CAPN3 (Calpain-3) in Homo sapiens

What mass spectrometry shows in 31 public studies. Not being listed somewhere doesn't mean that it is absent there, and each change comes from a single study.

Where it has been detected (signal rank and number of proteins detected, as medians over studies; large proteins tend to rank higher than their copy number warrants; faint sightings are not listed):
  skeletal muscle fibers — rank 390 of 2200 (7 studies, 240 to 900)
  soleus muscle — rank 630 of 4700 (2 studies, 550 to 710)
  skeletal muscle — rank 420 of 2000 (16 studies, middle half 320 to 500)
  type 2 skeletal muscle fibers — rank 490 of 1900 (1 study)
  nucleus pulposus — rank 410 of 830 (1 study)
  NP/inner annulus fibrosus — rank 450 of 990 (1 study)
  muscle-tendon tissue — rank 850 of 3000 (1 study)
  type 1 skeletal muscle fibers — rank 680 of 1900 (1 study)
  U937 cells — rank 3200 of 7300 (1 study)
  mobilized peripheral blood CD34+ cells — rank 4000 of 8300 (1 study)
  leukemic stem/progenitor cells — rank 4500 of 7800 (1 study)

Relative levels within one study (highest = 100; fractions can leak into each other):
  HEK293T cells 100, SK-N-AS cells 62, Jurkat cells 55, CAL-33 cells 21

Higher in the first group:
  human bone marrow-derived mesenchymal stromal cells expanded in culture | adipogenic differentiation (14 days) vs undifferentiated | 1.8-fold (n=5)
  human embryonic stem cell-derived skeletal muscle myotubes (GENEA016 line) differentiated in culture | testosterone, follistatin and myokine cocktail combined vs untreated | 11-fold (n=3)
  human embryonic stem cell-derived skeletal muscle myotubes (GENEA016 line) differentiated in culture | follistatin vs untreated | 4.7-fold (n=3)